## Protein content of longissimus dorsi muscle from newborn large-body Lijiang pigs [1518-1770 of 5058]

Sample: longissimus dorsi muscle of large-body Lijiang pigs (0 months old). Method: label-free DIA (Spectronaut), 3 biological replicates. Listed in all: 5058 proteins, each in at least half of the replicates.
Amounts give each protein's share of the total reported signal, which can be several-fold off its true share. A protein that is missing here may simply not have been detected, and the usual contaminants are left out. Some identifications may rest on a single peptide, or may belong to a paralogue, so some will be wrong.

rank,gene or accession,accession,protein,share (ppm)
1518,CAPRIN1,ENSSSCP00000054708.3,cell cycle associated protein 1,71
1519,CIRBP,ENSSSCP00000014276.2,cold inducible RNA binding protein,71
1520,SNRNP200,ENSSSCP00000008677.4,small nuclear ribonucleoprotein U5 subunit 200,71
1521,ENSSSCP00000037248.1,ENSSSCP00000037248.1,ras homolog family member G,71
1522,ERBIN,ENSSSCP00000017961.3,erbb2 interacting protein,71
1523,MCAM,ENSSSCP00000016039.4,melanoma cell adhesion molecule,71
1524,ENSSSCP00000042463.1,ENSSSCP00000042463.1,,71
1525,ADPRS,ENSSSCP00000003939.4,ADP-ribosylserine hydrolase,71
1526,SYNE2,ENSSSCP00000005492.3,spectrin repeat containing nuclear envelope protein 2,71
1527,ENSSSCP00000044679.1,ENSSSCP00000044679.1,,71
1528,MRPL55,ENSSSCP00000061247.1,mitochondrial ribosomal protein L55,71
1529,FITM1,ENSSSCP00000002194.2,fat storage inducing transmembrane protein 1,71
1530,SSR4,ENSSSCP00000028263.1,signal sequence receptor subunit 4,71
1531,ENSSSCP00000080599.1,ENSSSCP00000080599.1,,71
1532,COA3,ENSSSCP00000080148.1,cytochrome c oxidase assembly factor 3,70
1533,PAK1,ENSSSCP00000066687.2,p21 (RAC1) activated kinase 1,70
1534,VCAN,ENSSSCP00000015031.3,versican,70
1535,NOP58,ENSSSCP00000051914.1,NOP58 ribonucleoprotein,70
1536,IQGAP2,ENSSSCP00000014979.5,IQ motif containing GTPase activating protein 2,70
1537,COQ6,ENSSSCP00000002553.3,"coenzyme Q6, monooxygenase",70
1538,ENSSSCP00000055654.1,ENSSSCP00000055654.1,TSC22 domain family member 3,70
1539,CACYBP,ENSSSCP00000016440.2,calcyclin binding protein,70
1540,AUH,ENSSSCP00000010238.3,AU RNA binding methylglutaconyl-CoA hydratase,70
1541,LAMTOR1,ENSSSCP00000015723.2,"late endosomal/lysosomal adaptor, MAPK and MTOR activator 1",70
1542,ADI1,ENSSSCP00000022476.1,acireductone dioxygenase 1,70
1543,MAP2K1,ENSSSCP00000056482.1,mitogen-activated protein kinase kinase 1,70
1544,COL4A1,ENSSSCP00000062603.2,collagen type IV alpha 1 chain,69
1545,NDUFA11,ENSSSCP00000023218.1,NADH:ubiquinone oxidoreductase subunit A11,69
1546,SEC24C,ENSSSCP00000010987.3,"SEC24 homolog C, COPII coat complex component",69
1547,CNDP2,ENSSSCP00000005241.1,carnosine dipeptidase 2,69
1548,RRBP1,ENSSSCP00000023115.3,ribosome binding protein 1,69
1549,RBBP7,ENSSSCP00000027998.3,"RB binding protein 7, chromatin remodeling factor",69
1550,OSBP,ENSSSCP00000013959.3,oxysterol binding protein,69
1551,PDCL3,ENSSSCP00000044367.1,phosducin like 3,69
1552,CMAS,ENSSSCP00000058938.1,cytidine monophosphate N-acetylneuraminic acid synthetase,68
1553,VAMP5,ENSSSCP00000047563.2,vesicle associated membrane protein 5,68
1554,ENSSSCP00000031940.3,ENSSSCP00000031940.3,,68
1555,CDV3,ENSSSCP00000027746.2,CDV3 homolog,68
1556,MAP2K2,ENSSSCP00000029885.3,mitogen-activated protein kinase kinase 2,68
1557,RPL3,Q29293,Large ribosomal subunit protein uL3,68
1558,MSI2,ENSSSCP00000030486.3,musashi RNA binding protein 2,68
1559,GFER,ENSSSCP00000008580.3,"growth factor, augmenter of liver reration",68
1560,SYNGR2,ENSSSCP00000041695.1,synaptogyrin 2,68
1561,STK26,ENSSSCP00000025958.3,serine/threonine kinase 26,68
1562,ENSSSCP00000007551.3,ENSSSCP00000007551.3,sorting nexin 5,68
1563,HIBCH,ENSSSCP00000033663.2,3-hydroxyisobutyryl-CoA hydrolase,68
1564,EIF3L,ENSSSCP00000056553.2,eukaryotic translation initiation factor 3 subunit L,68
1565,KTN1,ENSSSCP00000005439.3,kinectin 1,68
1566,DHRS7C,ENSSSCP00000019066.4,dehydrogenase/reductase 7C,68
1567,RAB5C,ENSSSCP00000057921.1,"RAB5C, member RAS onco family",68
1568,ENSSSCP00000008486.4,ENSSSCP00000008486.4,,68
1569,HSPB3,ENSSSCP00000038035.1,heat shock protein family B (small) member 3,68
1570,AHSA1,ENSSSCP00000002608.2,activator of HSP90 ATPase activity 1,67
1571,PGM2,ENSSSCP00000009351.3,phosphoglucomutase 2,67
1572,SEC31A,ENSSSCP00000009858.4,"SEC31 homolog A, COPII coat complex component",67
1573,TNPO1,ENSSSCP00000047516.2,transportin 1,67
1574,SOD1,ENSSSCP00000026815.3,superoxide dismutase 1,67
1575,MYO18A,ENSSSCP00000018841.4,myosin XVIIIA,67
1576,PPP1R12A,ENSSSCP00000066878.2,protein phosphatase 1 regulatory subunit 12A,67
1577,PHKA1,ENSSSCP00000013207.3,phosphorylase kinase regulatory subunit alpha 1,67
1578,AP2A1,ENSSSCP00000003471.4,adaptor related protein complex 2 subunit alpha 1,67
1579,RPL21,P49666,Large ribosomal subunit protein eL21,67
1580,RAB12,ENSSSCP00000032849.2,"RAB12, member RAS onco family",67
1581,AP2B1,ENSSSCP00000019788.4,adaptor related protein complex 2 subunit beta 1,67
1582,ENSSSCP00000020417.1,ENSSSCP00000020417.1,,67
1583,ACTN1,ENSSSCP00000079524.1,actinin alpha 1,67
1584,EIF3D,ENSSSCP00000000145.2,eukaryotic translation initiation factor 3 subunit D,67
1585,HDLBP,ENSSSCP00000079921.1,high density lipoprotein binding protein,66
1586,UBA3,ENSSSCP00000047581.3,ubiquitin like modifier activating enzyme 3,66
1587,C1QB,ENSSSCP00000065716.1,complement C1q B chain,66
1588,ENSSSCP00000004246.3,ENSSSCP00000004246.3,ribosomal protein S8,66
1589,ABHD11,ENSSSCP00000008239.4,abhydrolase domain containing 11,66
1590,TIMM13,ENSSSCP00000080827.1,translocase of inner mitochondrial membrane 13,66
1591,AHCYL1,ENSSSCP00000032595.1,adenosylhomocysteinase like 1,66
1592,GSTK1,ENSSSCP00000045159.1,glutathione S-transferase kappa 1,66
1593,TJP1,ENSSSCP00000034183.3,tight junction protein 1,66
1594,RARS1,ENSSSCP00000018027.3,arginyl-tRNA synthetase 1,66
1595,ENSSSCP00000010731.3,ENSSSCP00000010731.3,small nuclear ribonucleoprotein D3 polypeptide,66
1596,ENSSSCP00000035120.3,ENSSSCP00000035120.3,,66
1597,TSFM,ENSSSCP00000060895.1,"Ts translation elongation factor, mitochondrial",66
1598,LANCL2,ENSSSCP00000046065.1,LanC like 2,65
1599,COQ5,ENSSSCP00000010569.3,"coenzyme Q5, methyltransferase",65
1600,TIMM50,ENSSSCP00000064828.1,translocase of inner mitochondrial membrane 50,65
1601,IFRD1,Q5S1U6,Interferon-related developmental regulator 1,65
1602,TERB1,ENSSSCP00000056252.3,telomere repeat binding bouquet formation protein 1,65
1603,UCHL3,ENSSSCP00000010107.4,ubiquitin C-terminal hydrolase L3,65
1604,HMGB2,ENSSSCP00000010363.3,high mobility group box 2,65
1605,HNRNPUL2,ENSSSCP00000027862.2,heteroous nuclear ribonucleoprotein U like 2,65
1606,NPEPL1,ENSSSCP00000008018.1,aminopeptidase like 1,65
1607,CLASP1,ENSSSCP00000021785.4,cytoplasmic linker associated protein 1,65
1608,AIMP1,ENSSSCP00000022764.3,aminoacyl tRNA synthetase complex interacting multifunctional protein 1,65
1609,APOE,ENSSSCP00000003343.4,apolipoprotein E,65
1610,MIEN1,ENSSSCP00000018544.3,migration and invasion enhancer 1,65
1611,YKT6,ENSSSCP00000037441.1,YKT6 v-SNARE homolog,65
1612,KIF3A,ENSSSCP00000015194.4,kinesin family member 3A,65
1613,SNX12,ENSSSCP00000032076.2,sorting nexin 12,65
1614,STAT5A,ENSSSCP00000018442.3,signal transducer and activator of transcription 5A,65
1615,ANXA4,ENSSSCP00000008898.5,annexin A4,65
1616,FYN,A1Y2K1,Tyrosine-protein kinase Fyn,65
1617,SPAG7,ENSSSCP00000042646.3,sperm associated antigen 7,64
1618,VPS37C,ENSSSCP00000036254.1,VPS37C subunit of ESCRT-I,64
1619,ATIC,ENSSSCP00000054899.1,5-aminoimidazole-4-carboxamide ribonucleotide formyltransferase/IMP cyclohydrolase,64
1620,U2AF1,ENSSSCP00000044103.1,U2 small nuclear RNA auxiliary factor 1,64
1621,ETHE1,ENSSSCP00000003318.5,ETHE1 persulfide dioxygenase,64
1622,TOLLIP,ENSSSCP00000038545.2,toll interacting protein,64
1623,ENSSSCP00000010712.5,ENSSSCP00000010712.5,,64
1624,TFAM,Q5D144,"Transcription factor A, mitochondrial",64
1625,CASP6,ENSSSCP00000009746.4,caspase 6,64
1626,KLC1,ENSSSCP00000039401.3,kinesin light chain 1,64
1627,PBDC1,ENSSSCP00000027232.2,polysaccharide biosynthesis domain containing 1,64
1628,ARL1,ENSSSCP00000033192.1,ADP ribosylation factor like GTPase 1,64
1629,PITPNB,ENSSSCP00000066232.1,phosphatidylinositol transfer protein beta,64
1630,ALDH1A1,ENSSSCP00000026814.2,aldehyde dehydrogenase 1 family member A1,64
1631,GLRX5,ENSSSCP00000002703.2,glutaredoxin 5,64
1632,MYL9,ENSSSCP00000072536.1,myosin light chain 9,64
1633,ENSSSCP00000008556.5,ENSSSCP00000008556.5,hydroxyacylglutathione hydrolase,64
1634,PGD,ENSSSCP00000003687.3,phosphogluconate dehydrogenase,64
1635,SUN1,ENSSSCP00000008057.4,Sad1 and UNC84 domain containing 1,63
1636,RPIA,ENSSSCP00000008762.2,ribose 5-phosphate isomerase A,63
1637,APPL1,ENSSSCP00000038724.1,"adaptor protein, phosphotyrosine interacting with PH domain and leucine zipper 1",63
1638,MT-ND3,O79880,NADH-ubiquinone oxidoreductase chain 3,63
1639,TMEM43,ENSSSCP00000076105.1,transmembrane protein 43,63
1640,RASD1,ENSSSCP00000055730.1,ras related dexamethasone induced 1,63
1641,ABLIM2,ENSSSCP00000009296.4,actin binding LIM protein family member 2,63
1642,COTL1,ENSSSCP00000080183.1,coactosin like F-actin binding protein 1,63
1643,ENSSSCP00000028107.3,ENSSSCP00000028107.3,,63
1644,PLAA,ENSSSCP00000073816.2,phospholipase A2 activating protein,63
1645,ENSSSCP00000038571.2,ENSSSCP00000038571.2,plasminogen,63
1646,MRPL38,ENSSSCP00000018219.2,mitochondrial ribosomal protein L38,63
1647,RALB,ENSSSCP00000038583.1,RAS like proto-onco B,63
1648,NLN,ENSSSCP00000017773.3,neurolysin,63
1649,RPS15,P62844,Small ribosomal subunit protein uS19,63
1650,HNMT,ENSSSCP00000036353.1,histamine N-methyltransferase,63
1651,PEA15,ENSSSCP00000043065.1,proliferation and apoptosis adaptor protein 15,63
1652,RABGGTA,A5A779,Geranylgeranyl transferase type-2 subunit alpha,63
1653,PDPR,ENSSSCP00000040788.2,pyruvate dehydrogenase phosphatase regulatory subunit,62
1654,SNAP23,ENSSSCP00000043345.1,synaptosome associated protein 23,62
1655,STOML2,ENSSSCP00000034386.1,stomatin like 2,62
1656,MAN2B1,ENSSSCP00000055584.1,mannosidase alpha class 2B member 1,62
1657,SARS1,ENSSSCP00000007290.3,seryl-tRNA synthetase 1,62
1658,ENSSSCP00000007654.3,ENSSSCP00000007654.3,,62
1659,GNG12,ENSSSCP00000079501.1,G protein subunit gamma 12,62
1660,ENSSSCP00000019055.4,ENSSSCP00000019055.4,,62
1661,PITPNA,ENSSSCP00000066751.1,phosphatidylinositol transfer protein alpha,62
1662,ENSSSCP00000026498.2,ENSSSCP00000026498.2,,62
1663,PRXL2A,ENSSSCP00000041838.1,peroxiredoxin like 2A,62
1664,PSMC1,ENSSSCP00000002634.2,"proteasome 26S subunit, ATPase 1",62
1665,SHMT1,ENSSSCP00000043754.2,serine hydroxymethyltransferase 1,62
1666,ENSSSCP00000048794.1,ENSSSCP00000048794.1,,62
1667,PRKAB2,ENSSSCP00000033953.2,protein kinase AMP-activated non-catalytic subunit beta 2,62
1668,TPP1,ENSSSCP00000020170.1,tripeptidyl peptidase 1,62
1669,ENSSSCP00000055721.3,ENSSSCP00000055721.3,,62
1670,PURA,ENSSSCP00000070354.1,purine rich element binding protein A,62
1671,KRAS,ENSSSCP00000077582.1,"KRAS proto-onco, GTPase",61
1672,U2AF2,ENSSSCP00000042718.2,U2 small nuclear RNA auxiliary factor 2,61
1673,ENSSSCP00000025150.3,ENSSSCP00000025150.3,,61
1674,CAV2,Q2QLE2,Caveolin-2,61
1675,MAT2B,ENSSSCP00000027603.2,methionine adenosyltransferase 2B,61
1676,CPNE3,ENSSSCP00000006545.2,copine 3,61
1677,DENR,ENSSSCP00000010450.3,density regulated re-initiation and release factor,61
1678,ENSSSCP00000060490.1,ENSSSCP00000060490.1,oxidative stress responsive kinase 1,61
1679,ENSSSCP00000067472.1,ENSSSCP00000067472.1,"trans-2,3-enoyl-CoA reductase",61
1680,ABI3BP,ENSSSCP00000012740.4,ABI family member 3 binding protein,61
1681,ENSSSCP00000015028.2,ENSSSCP00000015028.2,,61
1682,MT-ND5,Q9TDR1,NADH-ubiquinone oxidoreductase chain 5,61
1683,FAM98B,ENSSSCP00000005161.2,family with sequence similarity 98 member B,61
1684,RPL18A,ENSSSCP00000045882.1,ribosomal protein L18a,61
1685,ARHGAP1,ENSSSCP00000049547.2,Rho GTPase activating protein 1,61
1686,TMED5,ENSSSCP00000007351.3,transmembrane p24 trafficking protein 5,61
1687,OGA,ENSSSCP00000031980.1,O-GlcNAcase,60
1688,EMC1,ENSSSCP00000023646.3,ER membrane protein complex subunit 1,60
1689,HSPA12B,ENSSSCP00000040509.2,heat shock protein family A (Hsp70) member 12B,60
1690,OTUB1,ENSSSCP00000013872.2,"OTU deubiquitinase, ubiquitin aldehyde binding 1",60
1691,ILVBL,ENSSSCP00000014703.3,ilvB acetolactate synthase like,60
1692,CSTF2,ENSSSCP00000022308.1,cleavage stimulation factor subunit 2,60
1693,STT3A,ENSSSCP00000035529.2,STT3 oligosaccharyltransferase complex catalytic subunit A,60
1694,SF3A3,ENSSSCP00000003948.2,splicing factor 3a subunit 3,60
1695,ENSSSCP00000011990.5,ENSSSCP00000011990.5,golgin A4,60
1696,PC,ENSSSCP00000074724.1,pyruvate carboxylase,60
1697,CTSK,Q9GLE3,Cathepsin K,60
1698,CDH15,ENSSSCP00000044511.1,cadherin 15,60
1699,ENSSSCP00000002579.2,ENSSSCP00000002579.2,,60
1700,SYPL1,ENSSSCP00000076598.1,synaptophysin like 1,60
1701,CUL2,ENSSSCP00000073240.1,cullin 2,60
1702,PDAP1,ENSSSCP00000058197.2,PDGFA associated protein 1,59
1703,RETREG1,ENSSSCP00000061111.1,reticulophagy regulator 1,59
1704,MAT2A,ENSSSCP00000024328.3,methionine adenosyltransferase 2A,59
1705,FECH,ENSSSCP00000050924.1,ferrochelatase,59
1706,CNPY2,ENSSSCP00000000419.2,canopy FGF signaling regulator 2,59
1707,TANGO2,ENSSSCP00000062143.1,transport and golgi organization 2 homolog,59
1708,CORO1C,ENSSSCP00000010611.3,coronin 1C,59
1709,PICALM,ENSSSCP00000071140.2,phosphatidylinositol binding clathrin assembly protein,59
1710,TRIP10,ENSSSCP00000021140.3,thyroid hormone receptor interactor 10,59
1711,PPIL1,ENSSSCP00000042623.1,peptidylprolyl isomerase like 1,59
1712,HMGCL,ENSSSCP00000023921.3,3-hydroxy-3-methylglutaryl-CoA lyase,59
1713,COPZ1,ENSSSCP00000048488.2,COPI coat complex subunit zeta 1,59
1714,EIF4EBP1,ENSSSCP00000019589.3,eukaryotic translation initiation factor 4E binding protein 1,59
1715,PARP1,ENSSSCP00000022104.3,poly(ADP-ribose) polymerase 1,59
1716,NENF,ENSSSCP00000051788.1,neudesin neurotrophic factor,59
1717,ACLY,ENSSSCP00000018460.3,ATP citrate lyase,59
1718,PALM,ENSSSCP00000031964.1,paralemmin,59
1719,ENSSSCP00000006496.2,ENSSSCP00000006496.2,metadherin,59
1720,RPL24,ENSSSCP00000038050.1,ribosomal protein L24,59
1721,ECPAS,ENSSSCP00000005855.4,Ecm29 proteasome adaptor and scaffold,58
1722,ARL8B,ENSSSCP00000012295.5,ADP ribosylation factor like GTPase 8B,58
1723,CMBL,ENSSSCP00000039612.1,carboxymethylenebutenolidase homolog,58
1724,FDPS,ENSSSCP00000006940.2,farnesyl diphosphate synthase,58
1725,VAMP2,ENSSSCP00000036563.2,vesicle associated membrane protein 2,58
1726,CCAR1,ENSSSCP00000036830.1,cell division cycle and apoptosis regulator 1,58
1727,RPL29,Q95281,Large ribosomal subunit protein eL29,58
1728,GALK1,ENSSSCP00000018226.3,galactokinase 1,58
1729,ENSSSCP00000042522.3,ENSSSCP00000042522.3,,58
1730,STX7,ENSSSCP00000004523.3,syntaxin 7,58
1731,RPRD1B,ENSSSCP00000007820.4,regulation of nuclear pre-mRNA domain containing 1B,58
1732,SCRN3,ENSSSCP00000020459.3,secernin 3,58
1733,CTSC,ENSSSCP00000015844.2,cathepsin C,58
1734,ENSSSCP00000021371.2,ENSSSCP00000021371.2,inhibitor of carbonic anhydrase,58
1735,GCN1,ENSSSCP00000010565.5,GCN1 activator of EIF2AK4,58
1736,MICU2,ENSSSCP00000049414.2,mitochondrial calcium uptake 2,58
1737,DIABLO,ENSSSCP00000010461.3,diablo IAP-binding mitochondrial protein,58
1738,ENSSSCP00000063945.1,ENSSSCP00000063945.1,protein phosphatase 1 regulatory inhibitor subunit 1A,58
1739,TMEM126A,ENSSSCP00000040462.1,transmembrane protein 126A,58
1740,ERP44,ENSSSCP00000032921.2,endoplasmic reticulum protein 44,57
1741,NXN,ENSSSCP00000022440.3,nucleoredoxin,57
1742,BPHL,ENSSSCP00000001078.4,biphenyl hydrolase like,57
1743,ABI1,ENSSSCP00000011797.4,abl interactor 1,57
1744,MOBKL3;pep,ENSSSCP00000017035.3,,57
1745,EFEMP1,ENSSSCP00000045813.3,EGF containing fibulin extracellular matrix protein 1,57
1746,SMS,ENSSSCP00000029954.4,spermine synthase,57
1747,AASS,ENSSSCP00000053239.2,aminoadipate-semialdehyde synthase,57
1748,ANK1,ENSSSCP00000007484.5,ankyrin 1,57
1749,ALAD,ENSSSCP00000055833.2,aminolevulinate dehydratase,57
1750,HBZ,ENSSSCP00000008514.4,hemoglobin subunit zeta,57
1751,SCO1,ENSSSCP00000019083.3,synthesis of cytochrome C oxidase 1,57
1752,MECP2,ENSSSCP00000013606.6,methyl-CpG binding protein 2,57
1753,RBMS1,ENSSSCP00000016837.3,RNA binding motif single stranded interacting protein 1,57
1754,DBN1,ENSSSCP00000037259.2,drebrin 1,56
1755,ENSSSCP00000013044.3,ENSSSCP00000013044.3,monoamine oxidase A,56
1756,STAT1,ENSSSCP00000052900.2,signal transducer and activator of transcription 1,56
1757,NPLOC4,ENSSSCP00000020187.3,"NPL4 homolog, ubiquitin recognition factor",56
1758,PPA2,ENSSSCP00000022790.2,inorganic pyrophosphatase 2,56
1759,ITPA,ENSSSCP00000054471.2,inosine triphosphatase,56
1760,CYBRD1,ENSSSCP00000027735.2,cytochrome b reductase 1,56
1761,DBT,ENSSSCP00000036965.1,dihydrolipoamide branched chain transacylase E2,56
1762,LRRC59,ENSSSCP00000020607.4,leucine rich repeat containing 59,56
1763,MAPK1IP1L,ENSSSCP00000005433.2,mitogen-activated protein kinase 1 interacting protein 1 like,56
1764,ENSSSCP00000012965.2,ENSSSCP00000012965.2,,56
1765,CDH5,ENSSSCP00000047033.1,cadherin 5,56
1766,RANBP2,ENSSSCP00000024971.3,RAN binding protein 2,56
1767,RRAGC,ENSSSCP00000047025.2,Ras related GTP binding C,56
1768,PARVA,ENSSSCP00000052300.1,parvin alpha,56
1769,APPL2,ENSSSCP00000065718.1,"adaptor protein, phosphotyrosine interacting with PH domain and leucine zipper 2",56
1770,ENSSSCP00000053028.1,ENSSSCP00000053028.1,,56